**Drosophila melanogaster LPCAT Lysophosphatidylcholine acyltransferase**

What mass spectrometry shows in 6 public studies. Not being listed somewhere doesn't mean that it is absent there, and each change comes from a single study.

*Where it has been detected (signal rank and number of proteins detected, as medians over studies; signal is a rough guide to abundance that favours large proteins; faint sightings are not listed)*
• S2R+ cells; #680 of 4200 (1 study)
• larva; #2200 of 5000 (1 study)
• head; #3100 of 5300 (3 studies, 2600 to 3300)
• prepupa; #3700 of 6900 (1 study)

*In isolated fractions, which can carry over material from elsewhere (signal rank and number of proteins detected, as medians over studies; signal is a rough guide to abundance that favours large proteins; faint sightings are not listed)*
• S2 cells, lipid droplets; #110 of 4100 (1 study)